**Ints9 (Integrator complex subunit 9), Rattus norvegicus [F1M365]**

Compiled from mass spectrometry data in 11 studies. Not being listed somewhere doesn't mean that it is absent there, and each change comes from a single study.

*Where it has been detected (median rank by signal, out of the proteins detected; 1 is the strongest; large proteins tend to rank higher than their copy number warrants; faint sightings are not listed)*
• R28 cells: #770 of 4200 (1 study)
• heart primordium: #2300 of 7200 (1 study)
• thymus: #2100 of 3800 (1 study)
• primitive heart tube: #3000 of 7100 (1 study)
• INS-1E cells: #4000 of 10000 (1 study)
• right atrium: #3400 of 5700 (1 study)
• left atrium: #3500 of 5600 (1 study)
• left ventricle: #3500 of 5400 (1 study)
• NR8383 cells: #3700 of 6000 (1 study)
• cardiomyocytes: #3600 of 5500 (1 study)
• cultured neuronal cells: #4000 of 6300 (1 study)
• kidney: #4700 of 7600 (2 studies, 4500 to 4900)

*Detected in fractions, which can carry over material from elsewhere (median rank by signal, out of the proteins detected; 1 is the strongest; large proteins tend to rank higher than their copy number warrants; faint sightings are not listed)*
• INS-1E cells, nucleus: #1400 of 9300 (1 study)
• INS-1E cells, membranes: #2500 of 9300 (1 study)

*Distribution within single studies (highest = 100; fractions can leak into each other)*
• fractions of INS-1E cells: nucleus 100, membranes 32, whole 17, cytoplasm 5

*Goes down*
• 3 days of differentiation vs undifferentiated myoblasts, in membrane-enriched fraction of rat L6 myoblast cell line differentiated into myotubes: 1.3-fold (n=3)
• 7-day myotubes vs undifferentiated myoblasts, in membrane-enriched fraction of rat L6 myoblast cell line differentiated into myotubes: 1.5-fold (n=3)

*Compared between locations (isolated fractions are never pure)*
• cytoplasm vs total lysate, in Rattus norvegicus INS-1E cells: 5.8-fold lower (n=3)
• nucleus vs total lysate, in Rattus norvegicus INS-1E cells: 5.5-fold higher (n=3)